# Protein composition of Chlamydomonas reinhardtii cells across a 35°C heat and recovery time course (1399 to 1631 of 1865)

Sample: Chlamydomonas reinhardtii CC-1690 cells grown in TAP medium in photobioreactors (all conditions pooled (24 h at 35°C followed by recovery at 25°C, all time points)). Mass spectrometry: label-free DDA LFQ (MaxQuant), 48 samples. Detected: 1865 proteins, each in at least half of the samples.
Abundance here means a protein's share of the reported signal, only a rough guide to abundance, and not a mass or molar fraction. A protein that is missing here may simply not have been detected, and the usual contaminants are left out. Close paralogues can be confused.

1399. CHLRE_07g314650v5 Uncharacterized protein: 34 ppm, seen in 44 of 48
1400. CHLRE_03g162550v5 Nucleoside phosphorylase domain-containing protein: 34 ppm, seen in 27 of 48
1401. RPS23: 34 ppm, seen in 38 of 48
1402. CHLRE_06g284550v5 NusG-like N-terminal domain-containing protein: 34 ppm, seen in 40 of 48
1403. CHLRE_02g109550v5 Homoserine dehydrogenase: 34 ppm
1404. CHLRE_07g341850v5 Translation initiation factor IF-2, chloroplastic: 34 ppm, seen in 43 of 48
1405. CHLRE_02g106850v5 Uncharacterized protein: 34 ppm
1406. RSP9: 33 ppm
1407. CHLRE_06g273500v5 Apyrase: 33 ppm, seen in 43 of 48
1408. CHLRE_12g533351v5 Uncharacterized protein: 33 ppm, seen in 45 of 48
1409. CHLRE_13g579550v5 Uncharacterized protein: 33 ppm, seen in 47 of 48
1410. CHLRE_13g577850v5 Uncharacterized protein: 33 ppm, seen in 46 of 48
1411. CHLRE_01g002400v5 Fungal lipase-type domain-containing protein: 33 ppm, seen in 47 of 48
1412. PRT1: 33 ppm, seen in 33 of 48
1413. CHLRE_16g687294v5 Ferredoxin thioredoxin reductase alpha chain domain-containing protein: 33 ppm, seen in 46 of 48
1414. SPD1: 33 ppm, seen in 44 of 48
1415. CFAP53 Cilia- and flagella-associated protein 53: 33 ppm, seen in 43 of 48
1416. CHLRE_02g087600v5 Uncharacterized protein: 33 ppm, seen in 40 of 48
1417. CHLRE_17g700750v5 GPR1/FUN34/yaaH family protein: 33 ppm, seen in 44 of 48
1418. CHLRE_09g386743v5 Uncharacterized protein: 33 ppm, seen in 46 of 48
1419. CHLRE_05g232600v5 Peptidase M11 gametolysin domain-containing protein: 33 ppm, seen in 39 of 48
1420. CHLRE_12g487100v5 methionine--tRNA ligase: 32 ppm, seen in 47 of 48
1421. CHLRE_01g030850v5 Proteasome subunit alpha type: 32 ppm, seen in 37 of 48
1422. CHLRE_14g623000v5 Uncharacterized protein: 32 ppm, seen in 42 of 48
1423. CHLRE_01g054150v5 Thioredoxin reductase: 32 ppm, seen in 43 of 48
1424. CHLRE_09g391949v5 Splicing factor U2af large subunit: 32 ppm
1425. CHLRE_04g231026v5 Chromo domain-containing protein: 32 ppm, seen in 44 of 48
1426. CHLRE_06g251400v5 Uncharacterized protein: 32 ppm
1427. CHLRE_03g167250v5 Uncharacterized protein: 32 ppm, seen in 45 of 48
1428. CHLRE_06g301350v5 Protein kinase domain-containing protein: 32 ppm, seen in 41 of 48
1429. CHLRE_16g669550v5 cysteine-S-conjugate beta-lyase: 32 ppm, seen in 45 of 48
1430. COPZ1: 32 ppm
1431. SRP54: 32 ppm, seen in 37 of 48
1432. CHLRE_13g605650v5 Aldehyde dehydrogenase domain-containing protein: 32 ppm
1433. CHLRE_16g684350v5 Uncharacterized protein: 32 ppm, seen in 46 of 48
1434. XPO1: 32 ppm, seen in 46 of 48
1435. CHLRE_16g683793v5 Pescadillo homolog: 32 ppm, seen in 44 of 48
1436. CHLRE_14g610950v5 Proteasome subunit beta: 32 ppm
1437. CHLRE_16g683750v5 Uncharacterized protein: 32 ppm, seen in 42 of 48
1438. CHLRE_02g091550v5 Uncharacterized protein: 32 ppm, seen in 40 of 48
1439. CHLRE_10g421700v5 Glycerol-3-phosphate dehydrogenase [NAD(+)]: 32 ppm, seen in 42 of 48
1440. CHLRE_09g392430v5 Uncharacterized protein: 31 ppm
1441. RPN11: 31 ppm, seen in 47 of 48
1442. CHLRE_16g693601v5 Hydroxyproline-rich cell wall protein: 31 ppm, seen in 46 of 48
1443. CHLRE_09g393350v5 Uncharacterized protein: 31 ppm, seen in 43 of 48
1444. CHLRE_06g258850v5 Stage V sporulation protein S: 31 ppm, seen in 44 of 48
1445. RPN10: 31 ppm, seen in 44 of 48
1446. CHLRE_12g510850v5 Uncharacterized protein: 31 ppm, seen in 44 of 48
1447. CHLRE_06g300750v5 Intron-binding protein aquarius: 31 ppm, seen in 46 of 48
1448. CHLRE_07g326600v5 protein disulfide-isomerase: 31 ppm, seen in 43 of 48
1449. CFAP20 Cilia- and flagella-associated protein 20: 31 ppm, seen in 45 of 48
1450. CHLRE_07g336450v5 Uncharacterized protein: 31 ppm, seen in 46 of 48
1451. CHLRE_09g408851v5 Uncharacterized protein: 31 ppm, seen in 43 of 48
1452. CHLRE_16g687350v5 Acyl-coenzyme A oxidase: 31 ppm, seen in 42 of 48
1453. SRP68: 31 ppm, seen in 43 of 48
1454. CHLRE_05g241000v5 DUF2322 family protein: 31 ppm, seen in 39 of 48
1455. CHLRE_09g406983v5 CobW C-terminal domain-containing protein: 31 ppm, seen in 46 of 48
1456. CHLRE_01g035350v5 enoyl-[acyl-carrier-protein] reductase: 31 ppm, seen in 44 of 48
1457. CHLRE_16g652100v5 Methionine aminopeptidase 2: 31 ppm
1458. CHLRE_08g382800v5 Uncharacterized protein: 31 ppm, seen in 45 of 48
1459. CHLRE_03g148950v5 S1 motif domain-containing protein: 31 ppm, seen in 46 of 48
1460. CHLRE_04g225350v5 GYF domain-containing protein: 31 ppm, seen in 45 of 48
1461. CHLRE_07g326800v5 Serine/threonine-protein phosphatase 5: 30 ppm, seen in 45 of 48
1462. CHLRE_02g078507v5 Uncharacterized protein: 30 ppm, seen in 45 of 48
1463. ARSA2 ATPase ARSA2: 30 ppm, seen in 39 of 48
1464. CHLRE_08g358950v5 MICOS complex subunit MIC60: 30 ppm, seen in 47 of 48
1465. CHLRE_12g495250v5 Uncharacterized protein: 30 ppm, seen in 44 of 48
1466. CHLRE_17g712300v5 Uncharacterized protein: 30 ppm, seen in 42 of 48
1467. CHLRE_01g049900v5 Uncharacterized protein: 30 ppm
1468. CHLRE_07g320900v5 Phytanoyl-CoA dioxygenase: 30 ppm, seen in 44 of 48
1469. CHLRE_03g151650v5 Uncharacterized protein: 30 ppm, seen in 30 of 48
1470. CHLRE_12g524400v5 HP domain-containing protein: 30 ppm, seen in 41 of 48
1471. CHLRE_06g286000v5 Uncharacterized protein: 30 ppm, seen in 37 of 48
1472. VPS29: 30 ppm, seen in 33 of 48
1473. CHLRE_10g460050v5 Chloroplast Flu-like protein long form: 29 ppm, seen in 25 of 48
1474. CHLRE_02g111800v5 Uncharacterized protein: 29 ppm, seen in 47 of 48
1475. CHLRE_02g112600v5 CBS domain-containing protein: 29 ppm, seen in 42 of 48
1476. CHLRE_12g501050v5 Aldehyde dehydrogenase domain-containing protein: 29 ppm
1477. CHLRE_02g077750v5 Flagellar associated protein: 29 ppm, seen in 44 of 48
1478. CHLRE_09g400627v5 Coenzyme Q-binding protein COQ10 START domain-containing protein: 29 ppm, seen in 44 of 48
1479. CHLRE_19g751197v5 Uncharacterized protein: 29 ppm, seen in 43 of 48
1480. CHLRE_12g557250v5 Dynamin N-terminal domain-containing protein: 29 ppm, seen in 45 of 48
1481. CHLRE_04g216100v5 Lactoylglutathione lyase: 29 ppm, seen in 45 of 48
1482. CHLRE_09g388500v5 Rubisco LSMT substrate-binding domain-containing protein: 29 ppm, seen in 34 of 48
1483. LON1: 29 ppm, seen in 42 of 48
1484. CHLRE_03g206450v5 Uncharacterized protein: 29 ppm, seen in 32 of 48
1485. CHLRE_12g555150v5 Putative NADH:ubiquinone oxidoreductase 17.8 kDa subunit: 29 ppm, seen in 36 of 48
1486. CHLRE_01g013350v5 Uncharacterized protein: 29 ppm, seen in 35 of 48
1487. CHLRE_12g534250v5 Plastid lipid-associated protein/fibrillin conserved domain-containing protein: 29 ppm, seen in 43 of 48
1488. GLK1: 29 ppm, seen in 36 of 48
1489. CHLRE_14g626200v5 procollagen-proline 4-dioxygenase: 29 ppm, seen in 40 of 48
1490. CHLRE_06g249750v5 Uncharacterized protein: 29 ppm, seen in 45 of 48
1491. CHLRE_16g669650v5 Uncharacterized protein: 29 ppm, seen in 43 of 48
1492. CHLRE_13g578100v5 Uncharacterized protein: 29 ppm, seen in 44 of 48
1493. CHLRE_01g004900v5 DJ-1/PfpI domain-containing protein: 28 ppm, seen in 46 of 48
1494. ACK2: 28 ppm, seen in 42 of 48
1495. CHLRE_13g564400v5 Uncharacterized protein: 28 ppm, seen in 43 of 48
1496. CHLRE_02g118300v5 RNA helicase: 28 ppm, seen in 35 of 48
1497. CHLRE_09g404650v5 Vacuolar protein sorting-associated protein 51 homolog: 28 ppm, seen in 43 of 48
1498. CHLRE_07g330300v5 RRM domain-containing protein: 28 ppm, seen in 38 of 48
1499. CHLRE_04g217800v5 Uncharacterized protein: 28 ppm, seen in 42 of 48
1500. CHLRE_03g199300v5 Activator of Hsp90 ATPase AHSA1-like N-terminal domain-containing protein: 28 ppm, seen in 36 of 48
1501. CHLRE_03g213313v5 Uncharacterized protein: 28 ppm, seen in 34 of 48
1502. CHLRE_03g196550v5 ABM domain-containing protein: 28 ppm, seen in 46 of 48
1503. CHLRE_06g252850v5 Uncharacterized protein: 28 ppm, seen in 26 of 48
1504. Cre-1.g2717036.t1.p1: 28 ppm, seen in 25 of 48
1505. CHLRE_07g313302v5 DNA-directed RNA polymerases I and III subunit RPAC1: 27 ppm, seen in 41 of 48
1506. CHLRE_13g565650v5 Uncharacterized protein: 27 ppm, seen in 46 of 48
1507. CHLRE_15g639308v5 RAP domain-containing protein: 27 ppm, seen in 26 of 48
1508. CHLRE_10g442700v5 RuvB-like helicase: 27 ppm, seen in 45 of 48
1509. Cre-2.g801492.t1.p1: 27 ppm, seen in 37 of 48
1510. Cre02.g113400.t1.2: 27 ppm
1511. CHLRE_10g451400v5 Molybdopterin biosynthesis protein CNX1: 27 ppm, seen in 41 of 48
1512. CHLRE_16g663400v5 Uncharacterized protein: 27 ppm, seen in 39 of 48
1513. CHLRE_16g673953v5 peptidylprolyl isomerase: 27 ppm, seen in 40 of 48
1514. CHLRE_16g657350v5 Uncharacterized protein: 27 ppm, seen in 34 of 48
1515. CHLRE_10g451752v5 Pherophorin domain-containing protein: 27 ppm, seen in 32 of 48
1516. CHLRE_03g204650v5 Mitochondrial NADH:ubiquinone oxidoreductase 13 kDa subunit: 27 ppm, seen in 34 of 48
1517. CHLRE_01g017600v5 Pyrrolo-quinoline quinone repeat domain-containing protein: 27 ppm, seen in 33 of 48
1518. CHLRE_07g355600v5 Thioredoxin reductase: 27 ppm, seen in 32 of 48
1519. CHLRE_08g379200v5 Uncharacterized protein: 27 ppm, seen in 39 of 48
1520. CHLRE_03g199150v5 NAD-dependent epimerase/dehydratase domain-containing protein: 27 ppm, seen in 41 of 48
1521. CHLRE_03g172500v5 Ubiquinol oxidase: 26 ppm, seen in 46 of 48
1522. TAB2: 26 ppm, seen in 38 of 48
1523. CHLRE_03g145247v5 Uncharacterized protein: 26 ppm, seen in 37 of 48
1524. CHLRE_06g271700v5 Peptidase M20 dimerisation domain-containing protein: 26 ppm, seen in 43 of 48
1525. Cre-1.g2717044.t1.p1: 26 ppm, seen in 41 of 48
1526. CHLRE_06g303300v5 Peptidyl-prolyl cis-trans isomerase CYP38-like PsbQ-like domain-containing protein: 26 ppm, seen in 40 of 48
1527. CHLRE_02g107450v5 sulfate adenylyltransferase: 26 ppm, seen in 44 of 48
1528. CHLRE_14g631900v5 EndoU domain-containing protein: 26 ppm, seen in 39 of 48
1529. IFT27 Intraflagellar transport protein 27: 26 ppm, seen in 40 of 48
1530. CHLRE_02g077550v5 Pherophorin domain-containing protein: 26 ppm, seen in 29 of 48
1531. CHLRE_04g218150v5 protein-serine/threonine phosphatase: 26 ppm, seen in 37 of 48
1532. CHLRE_06g282200v5 Uncharacterized protein: 26 ppm, seen in 45 of 48
1533. CHLREDRAFT_190403 Mitochondrial cardiolipin hydrolase: 26 ppm, seen in 43 of 48
1534. PSY1: 26 ppm, seen in 38 of 48
1535. CHLRE_03g194517v5 CCHC-type domain-containing protein: 26 ppm, seen in 34 of 48
1536. CHLRE_16g674250v5 RRM domain-containing protein: 26 ppm, seen in 37 of 48
1537. CHLRE_12g538500v5 Small-subunit processome Utp12 domain-containing protein: 25 ppm, seen in 41 of 48
1538. CHLRE_01g028550v5 OTU domain-containing protein: 25 ppm, seen in 42 of 48
1539. CHLRE_09g394251v5 Sperm-associated antigen 6: 25 ppm, seen in 40 of 48
1540. CHLRE_12g492600v5 FAS1 domain-containing protein: 25 ppm, seen in 30 of 48
1541. CHLRE_08g378750v5 Uncharacterized protein: 25 ppm, seen in 41 of 48
1542. CHLRE_09g390986v5 Aminoacyl-transfer RNA synthetases class-II family profile domain-containing protein: 25 ppm, seen in 46 of 48
1543. CHLRE_02g080350v5 Ubiquitin carboxyl-terminal hydrolase: 25 ppm, seen in 45 of 48
1544. ARL1: 25 ppm, seen in 43 of 48
1545. CHLRE_02g095077v5 CBS domain-containing protein: 25 ppm, seen in 37 of 48
1546. CHLRE_12g536800v5 Uncharacterized protein: 25 ppm, seen in 43 of 48
1547. CHLRE_17g726050v5 Ubiquitin carboxyl-terminal hydrolase: 25 ppm, seen in 42 of 48
1548. CHLRE_12g503650v5 Methyltransferase type 11 domain-containing protein: 25 ppm, seen in 44 of 48
1549. CHLRE_06g267500v5 Proteasome subunit beta type-3: 24 ppm, seen in 39 of 48
1550. CHLRE_13g565250v5 UspA domain-containing protein: 24 ppm, seen in 41 of 48
1551. MMP3: 24 ppm, seen in 41 of 48
1552. Cre-1.g2716993.t1.p1: 24 ppm, seen in 44 of 48
1553. CHLRE_13g576760v5 Uncharacterized protein: 24 ppm, seen in 41 of 48
1554. IFT81 Intraflagellar transport protein 81: 24 ppm, seen in 36 of 48
1555. AMA1: 24 ppm, seen in 43 of 48
1556. CHLRE_06g296983v5 SUMO-activating enzyme subunit: 24 ppm, seen in 34 of 48
1557. CHLRE_04g217934v5 Uncharacterized protein: 24 ppm, seen in 41 of 48
1558. AP1G1: 24 ppm, seen in 41 of 48
1559. CHLRE_13g585900v5 Leucine aminopeptidase: 24 ppm, seen in 47 of 48
1560. CHLRE_12g531900v5 Flavodoxin-like domain-containing protein: 24 ppm, seen in 37 of 48
1561. CHLRE_13g606050v5 Tyrosine--tRNA ligase: 24 ppm, seen in 32 of 48
1562. IFT140: 24 ppm, seen in 28 of 48
1563. CHLRE_17g739550v5 Uncharacterized protein: 24 ppm, seen in 42 of 48
1564. LHCSR2: 24 ppm, seen in 37 of 48
1565. CHLRE_09g393136v5 ENTH domain-containing protein: 24 ppm, seen in 36 of 48
1566. CHLRE_17g717800v5 Nuclear pore protein: 24 ppm, seen in 43 of 48
1567. CHLRE_03g183300v5 CBM20 domain-containing protein: 24 ppm, seen in 26 of 48
1568. CHLRE_02g074511v5 K Homology domain-containing protein: 24 ppm, seen in 37 of 48
1569. CHLRE_06g278168v5 Fe/B12 periplasmic-binding domain-containing protein: 23 ppm, seen in 35 of 48
1570. APX2: 23 ppm, seen in 38 of 48
1571. CHLRE_17g697650v5 Prolyl endopeptidase: 23 ppm, seen in 34 of 48
1572. CHLRE_01g024350v5 Transmembrane 9 superfamily member: 23 ppm, seen in 36 of 48
1573. CHLRE_06g308350v5 Serine/threonine-protein phosphatase: 23 ppm, seen in 44 of 48
1574. CHLRE_01g014050v5 C3H1-type domain-containing protein: 23 ppm, seen in 39 of 48
1575. CHLRE_17g720450v5 Uncharacterized protein: 23 ppm, seen in 42 of 48
1576. CHLRE_12g486050v5 Uncharacterized protein: 23 ppm, seen in 42 of 48
1577. CHLRE_13g561850v5 Carbohydrate kinase PfkB domain-containing protein: 23 ppm, seen in 37 of 48
1578. CHLRE_12g490850v5 Importin N-terminal domain-containing protein: 23 ppm, seen in 41 of 48
1579. GWD2: 23 ppm, seen in 40 of 48
1580. SUI2: 23 ppm, seen in 33 of 48
1581. CHLRE_07g340050v5 Nuclear/nucleolar GTPase 2: 23 ppm, seen in 25 of 48
1582. VPS45: 23 ppm, seen in 31 of 48
1583. CMK1: 23 ppm, seen in 39 of 48
1584. CHLRE_06g251450v5 Quinolinate synthase, chloroplastic: 23 ppm, seen in 36 of 48
1585. CHLRE_01g001550v5 Translation initiation factor IF-3: 23 ppm, seen in 41 of 48
1586. CHLRE_02g105950v5 Flagellar associated protein 174: 23 ppm, seen in 40 of 48
1587. CHLRE_12g507550v5 Uncharacterized protein: 23 ppm, seen in 34 of 48
1588. TPP1: 23 ppm, seen in 35 of 48
1589. CHLRE_02g108900v5 EF-hand domain-containing protein: 22 ppm, seen in 39 of 48
1590. TGD2: 22 ppm, seen in 38 of 48
1591. CHLRE_08g375900v5 Eukaryotic translation initiation factor 2A: 22 ppm, seen in 37 of 48
1592. CHLRE_12g549100v5 RRM domain-containing protein: 22 ppm, seen in 39 of 48
1593. DAL1: 22 ppm, seen in 32 of 48
1594. CHLRE_10g446550v5 V-type proton ATPase subunit F: 22 ppm, seen in 47 of 48
1595. CHLRE_10g435850v5 Ketopantoate reductase N-terminal domain-containing protein: 22 ppm, seen in 25 of 48
1596. CHLRE_12g555550v5 Gelsolin-like domain-containing protein: 22 ppm, seen in 42 of 48
1597. CHLRE_03g149250v5 Isocitrate lyase: 22 ppm, seen in 34 of 48
1598. CHLRE_03g175250v5 Squalene synthase: 22 ppm, seen in 42 of 48
1599. CSN2: 22 ppm, seen in 43 of 48
1600. RMT2: 22 ppm, seen in 43 of 48
1601. CHLRE_11g467575v5 Clp R domain-containing protein: 22 ppm, seen in 43 of 48
1602. CHLRE_07g321200v5 SET domain-containing protein: 22 ppm, seen in 41 of 48
1603. GST1: 22 ppm, seen in 34 of 48
1604. CHLRE_06g252450v5 Uncharacterized protein: 22 ppm, seen in 45 of 48
1605. CHLRE_06g281800v5 Uncharacterized protein: 21 ppm, seen in 40 of 48
1606. CHLRE_10g437450v5 Heterogeneous nuclear ribonucleoprotein Q acidic domain-containing protein: 21 ppm, seen in 38 of 48
1607. CHLRE_17g725301v5 RRM domain-containing protein: 21 ppm, seen in 35 of 48
1608. CHLRE_17g717100v5 Protein kinase domain-containing protein: 21 ppm, seen in 30 of 48
1609. CHLRE_09g397900v5 Cleft lip and palate associated transmembrane protein: 21 ppm, seen in 32 of 48
1610. CHLRE_06g302750v5 Serine-threonine kinase receptor-associated protein: 21 ppm, seen in 44 of 48
1611. CHLRE_06g282900v5 Uncharacterized protein: 21 ppm, seen in 32 of 48
1612. CHLRE_16g684150v5 DUF7880 domain-containing protein: 21 ppm, seen in 45 of 48
1613. CHLRE_11g476200v5 C3H1-type domain-containing protein: 21 ppm, seen in 39 of 48
1614. CHLRE_03g151000v5 Uncharacterized protein: 21 ppm, seen in 39 of 48
1615. CHLRE_06g278203v5 Uncharacterized protein: 21 ppm, seen in 30 of 48
1616. CHLRE_02g079400v5 Uncharacterized protein: 21 ppm, seen in 43 of 48
1617. CHLRE_03g164300v5 Uncharacterized protein: 21 ppm, seen in 30 of 48
1618. CHLRE_06g280850v5 Proteasome subunit beta: 21 ppm, seen in 34 of 48
1619. CHLRE_03g193700v5 AB hydrolase-1 domain-containing protein: 21 ppm, seen in 37 of 48
1620. CHLRE_12g513600v5 Protein SGT1 homolog: 21 ppm, seen in 38 of 48
1621. CHLRE_07g339250v5 WH1 domain-containing protein: 21 ppm, seen in 34 of 48
1622. CHLRE_02g098800v5 Endoplasmic reticulum resident protein 29 C-terminal domain-containing protein: 20 ppm, seen in 37 of 48
1623. HYDA1: 20 ppm, seen in 35 of 48
1624. CHLRE_03g178350v5 EF-hand domain-containing protein: 20 ppm, seen in 35 of 48
1625. MYO1: 20 ppm, seen in 44 of 48
1626. CHLRE_06g288500v5 Nucleotide-diphospho-sugar transferase domain-containing protein: 20 ppm, seen in 38 of 48
1627. CHLRE_16g689050v5 Acyl-coenzyme A oxidase: 20 ppm, seen in 25 of 48
1628. CHLRE_04g216950v5 beta-ketoacyl-[acyl-carrier-protein] synthase III: 20 ppm, seen in 35 of 48
1629. CHLRE_10g439550v5 Oxidation resistance protein 1: 20 ppm, seen in 39 of 48
1630. CHLRE_16g659900v5 Uncharacterized protein: 20 ppm, seen in 37 of 48
1631. CHLRE_01g020950v5 Ribosome biogenesis regulatory protein: 20 ppm, seen in 38 of 48